**ret2 Coatomer subunit delta, Schizosaccharomyces pombe [O74496]**

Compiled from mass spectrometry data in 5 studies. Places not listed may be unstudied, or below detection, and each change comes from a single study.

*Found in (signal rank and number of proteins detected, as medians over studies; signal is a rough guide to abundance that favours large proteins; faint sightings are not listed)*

cultured cells — #780 of 2400 (3 studies, 780 to 1100)

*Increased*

phosphate-free medium for 12 h vs before starvation, in Schizosaccharomyces pombe whole-cell lysates: 1.3-fold
phosphate-free medium for 24 h vs before starvation, in Schizosaccharomyces pombe whole-cell lysates: 1.3-fold
phosphate starvation for 12 h vs phosphate-replete medium, in culture medium of Schizosaccharomyces pombe cells grown in defined synthetic medium for 12 h: 2.6-fold (n=3)